## At4g22285 (Ubiquitin C-terminal hydrolases superfamily protein) in Arabidopsis thaliana [AT4G22285]

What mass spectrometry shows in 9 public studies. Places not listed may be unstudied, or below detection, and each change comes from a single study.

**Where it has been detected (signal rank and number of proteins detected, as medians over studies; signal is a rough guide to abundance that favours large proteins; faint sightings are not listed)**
root	no. 2900 of 6200 (2 studies, 1800 to 3900)
seed	no. 3600 of 7800 (1 study)
whole plant	no. 5100 of 8500 (2 studies, 3400 to 6900)

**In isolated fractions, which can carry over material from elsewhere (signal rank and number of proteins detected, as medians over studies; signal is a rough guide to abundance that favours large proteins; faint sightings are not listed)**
cell suspension culture, soluble fraction	no. 1600 of 6000 (1 study)

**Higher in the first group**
leaves of mature rosette of Arabidopsis thaliana; ciaf1-1 mutant vs wild type Col-0: 1.4x (n=2)
leaves of 28-day-old Arabidopsis thaliana plants; pNHP1 line vs wild type: quantified only in pNHP1 (n=3)
leaves of 28-day-old Arabidopsis thaliana plants; pNHP2 line vs wild type: quantified only in pNHP2 (n=3)

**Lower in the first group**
Arabidopsis thaliana plants; nitrogen starvation vs control with nitrogen, in atg5 knockout: 2.3x (n=4)
Arabidopsis thaliana plants; nitrogen starvation vs control with nitrogen, in atg7 knockout: 2.2x (n=4)
Arabidopsis thaliana plants; nitrogen starvation vs control with nitrogen, in atg8 nine-gene mutant: 2x (n=4)

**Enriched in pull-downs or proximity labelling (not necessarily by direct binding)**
streptavidin pull-downs from roots of Arabidopsis thaliana seedlings fed biotin; CASP1-TurboID vs plasma membrane TurboID (SYP122): 6.1x (n=3)